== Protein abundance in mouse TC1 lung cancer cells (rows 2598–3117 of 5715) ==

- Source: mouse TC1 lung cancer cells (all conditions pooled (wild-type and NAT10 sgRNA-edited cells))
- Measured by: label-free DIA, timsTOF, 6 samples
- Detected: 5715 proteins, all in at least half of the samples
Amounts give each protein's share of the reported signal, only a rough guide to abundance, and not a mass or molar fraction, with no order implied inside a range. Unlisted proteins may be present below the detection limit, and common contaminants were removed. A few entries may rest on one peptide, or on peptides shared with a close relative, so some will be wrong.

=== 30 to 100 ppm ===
- Aarsd1
- Aasdhppt
- Abcf3
- Abi1
- Abitram
- Abl2
- Abt1
- Acbd3
- Acsl5
- Actr1b
- Acy1
- Agpat3
- Akap1
- Aldh6a1
- Alg1
- Alg2
- Alg5
- Anapc5
- Ankfy1
- Ankrd52
- Ap3m1
- Apip
- Apoo
- Arf3/Arf1
- Arfgef2
- Arfrp1
- Arhgap17
- Arhgef17
- Atg2b
- Atm
- Atp6v1h
- Atrx
- Atxn2
- Aurkb
- Bacc1
- Bag3
- Baiap2
- Baz1a
- Bcar1
- Bcat2
- Bin1
- Bola1
- Brd4
- Brk1
- Bst2
- Btaf1
- Btf3l4
- Camk2g
- Cand2
- Carmil1
- Ccdc22
- Ccdc25
- Cd34
- Cdc40
- Cdc42bpb
- Cdc45
- Cdk5rap3
- Cdk7
- Cdkn2aip
- Cdv3
- Cebpzos
- Cenpv
- Cept1
- Chd1
- Cherp
- Chlsn
- Chmp2a
- Chmp5
- Cit
- Cks2
- Clasp1
- Clptm1
- Cnot10
- Cnot3
- Cnpy3
- Coa7
- Cog3
- Cog7
- Col4a1
- Col5a2
- Copg2
- Cops7b
- Cox15
- Cpne2
- Cpt2
- Creb1
- Creld2
- Crnkl1
- Crtap
- Csrp1
- Ctdp1
- Ctnnb1
- Ctr9
- Ctu2
- Cul4a
- Cwc22
- Cwf19l1
- Czib
- Dag1
- Dbr1
- Dbt
- Dcaf1
- Dcaf13
- Dcaf8
- Dctn3
- Ddx31
- Ddx42
- Ddx50
- Decr2
- Degs1
- Dennd4c
- Dhcr24
- Dhx29
- Dis3l2
- Dlg1
- Dnajc21
- Dock11
- Dr1
- Dtd1
- Dus3l
- Dvl2
- Dync1i2
- Dync1li2
- Eci2
- Efl1
- Ehmt2
- Eif4a2
- Elp5
- Emc10
- Emc3
- Eml1
- Eml4
- Eps8l2
- Erap1
- Erc1
- Ercc6l
- Eri1
- Esyt1
- Exoc4
- Fads2
- Fam107b
- Fam120c
- Fbxw8
- Filip1l
- Fkbp14
- Flot1
- Fnta
- Fra10ac1
- Fto
- Fundc2
- Fv4
- Gadd45gip1
- Gale
- Galk2
- Galnt2
- Gatad2b
- Gcsh
- Gemin4
- Gins3
- Glyr1
- Gm15080
- Gm55359
- Gnl2
- Gnpnat1
- Golga3
- Golm1
- Golph3
- Gphn
- Gpkow
- Gsdmd
- Gsk3a
- Gsk3b
- Gtf2e1
- Gtf3c4
- Gusb
- Haus3
- Hdac6
- Hdgfl2
- Hebp1
- Hnrnph3
- Hsd17b7
- Hspbap1
- Ifi204
- Igbp1
- Ilk
- Impa2
- Ints7
- Irf2bpl
- Isoc1
- Isy1
- Itch
- Iws1
- Jun
- Junb
- Keap1
- Kif20b
- Kif23
- Kifbp
- Kifc1
- Klhl42
- Krr1
- Kyat3
- Lama5
- Lamtor1
- Lamtor2
- Lamtor4
- Lats1
- Lcmt1
- Lemd2
- Leo1
- Limd2
- Llgl1
- Lpcat4
- Lrpap1
- LRWD1
- Lsm11
- Lsm6
- Ly75
- Mafg
- Map2k3
- Map3k20
- Map4k5
- Map6
- Mark3
- Mavs
- Mecr
- Med18
- Mepce
- Mfap1a/Mfap1b
- Micu2
- Morc2a
- Morf4l1
- Mpc1
- Mpst
- Mroh1
- Mrpl13
- Mrpl2
- Mrpl30
- Mrpl44
- Mrpl46
- Mrpl50
- Mrpl58
- Mrps11
- Mrps14
- Mrps17
- Mrps2
- Mrps5
- Mrrf
- Msi2
- Mtarc2
- Mtmr2
- Mtpn
- Mvd
- Myo1d
- Naa35
- Nacc1
- Naxd
- Nbea
- Ncbp3
- Ncln
- Ncs1
- Ndrg3
- Ndufa12
- Ndufaf5
- Ndufb1
- Ndufs8
- Nek9
- Nemf
- Nfat5
- Nfic
- Nhp2
- Nipsnap2
- Nit1
- Nmd3
- Nme4
- Nmral1
- Nnt
- Nol8
- Nqo2
- Nras
- Nsa2
- Nub1
- Nudcd2
- Nudt14
- Nudt3
- Nup188
- Nup58
- Nvl
- Opa3
- Or4a78
- Osgep
- P3h1
- Pak1
- Pakap
- Pals2
- Parp2
- Pcyox1l
- Pcyt2
- Pdcd10
- Pdia5
- Pdpk1
- Pdxp
- Pex14
- Pgs1
- Phf6
- Pigt
- Pigu
- Pih1d1
- Pip4p2
- Pkn2
- Pnpla6
- Polr1d
- Polr1g
- Polrmt
- Pop7
- Ppcs
- Ppfibp1
- Ppm1b
- Ppm1f
- Ppox
- Ppp1r11
- Ppp1r21
- Ppp2r5c
- Ppp2r5e
- Prkaa1
- Prkaca
- Prkcd
- Prmt7
- Prmt9
- Prpf38b
- Prpf39
- Prrc1
- Prrc2a
- Psmd9
- Psme4
- Psmg4
- Ptar1
- Pter
- Ptgis
- Ptgr3
- Ptgs1
- Ptpmt1
- Ptpn1
- Ptpn2
- Ptpra
- Pttg1ip
- Rab31
- Rab33b
- Rab3b
- Rab4a
- Rabepk
- Rabgef1
- Rad23a
- Rala
- Rasa3
- Rbm10
- Rbm12b2
- Rbm15
- Rbm22
- Rbm26
- Rbm38
- Rbm42
- Rbm46
- Rbpms2
- Rbx1
- Rcl1
- Rcn1
- Rela
- Rer1
- Rmdn3
- Rnaset2a/Rnaset2b
- Rnf2
- Rpf1
- Rprd1a
- Rps6ka1
- Rps6ka4
- Rrp1
- Rrp1b
- Rwdd1
- Rxrb
- Sacs
- Sap30bp
- Sass6
- Scaf11
- Scamp3
- Sco1
- Scyl1
- Sdcbp
- Sdhd
- Sdr39u1
- Sec14l1
- Sec24a
- Selenbp1
- Senp3
- Serpinb6
- Setd2
- Setd7
- Sgo2a
- Shcbp1
- Sigmar1
- Sik3
- Skic2
- Slc1a5
- Slc25a30
- Slc30a7
- Slc35b2
- Slc5a3
- Slk
- Slx9
- Smad2
- Smg6
- Smpd4
- Smurf2
- Smyd2
- Smyd3
- Snrpc
- Snx16
- Spcs3
- Spryd4
- Srek1
- Srp14
- Srsf11
- Stag2
- Stam
- Stambpl1
- Stat1
- Sting1
- Stk39
- Stom
- Stt3b
- Stx4
- Sugp1
- Supv3l1
- Surf1
- Suz12
- Svil
- Sympk
- Tacc2
- Taf5
- Tax1bp3
- Tbk1
- Tbl2
- Tcirg1
- Tead1
- Tecpr2
- Tex10
- Tfip11
- Thada
- Thbd
- Thoc1
- Thoc5
- Thoc6
- Tigar
- Timeless
- Timm8a1
- Timm8b
- Tjp2
- Tk1
- Tmem214
- Tmem97
- Tmod3
- Tmtc3
- Tmx2
- Tor1a
- Trim25
- Trmt1
- Trmt10a
- Trmt5
- Tsen34
- Ttc39b
- Tubgcp2
- Txnl4a
- Uba52
- Ube2b
- Ube2j1
- Ube2r2
- Ube2v1
- Ubl5
- Ubqln1
- Uck1
- Ugt1a7
- Upp1
- Uqcc1
- Urb2
- Urod
- Use1
- Usp19
- Usp4
- Utp23
- Utp25
- Utrn
- Uxs1
- Vamp3
- Vcpip1
- Vps28
- Vps35l
- Vps36
- Vwa8
- Washc3
- Wdr33
- Wdr37
- Wdr48
- Wdr55
- Wdr6
- Wdr70
- Wdr75
- Wdr82
- Xrcc6
- Xylb
- Yars2
- Yeats4
- Yrdc
- Ythdf3
- Zfp62
- Zfpl1
- Zmym4
- Znf330
- Znf622
- Znhit6
- Zwilch